## Trypanosoma cruzi Tc00.1047053510329.170 (Importin N-terminal domain-containing protein) [Q4E3J6]

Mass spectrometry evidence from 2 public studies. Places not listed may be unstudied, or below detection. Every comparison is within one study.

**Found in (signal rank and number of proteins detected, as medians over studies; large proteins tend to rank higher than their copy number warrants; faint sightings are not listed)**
- cultured cells (Trypanosoma cruzi with Rattus norvegicus) — rank 1500 of 3100 (1 study)
- cultured cells — rank 2200 of 3200 (1 study)
- epimastigotes — rank 3800 of 7500 (1 study)
- amastigotes — rank 3300 of 4700 (1 study)

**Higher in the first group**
- Trypanosoma cruzi Sylvio X10 amastigotes purified from infected H9-C2 cardiomyocyte cultures vs Trypanosoma cruzi Sylvio X10 epimastigotes from axenic culture; amastigotes vs epimastigotes: 1.9× (n=4)
- Trypanosoma cruzi Sylvio X10 cell culture-derived trypomastigotes from infected H9-C2 cardiomyocyte cultures vs Trypanosoma cruzi Sylvio X10 epimastigotes from axenic culture; cell-derived trypomastigotes vs epimastigotes: 1.6× (n=4)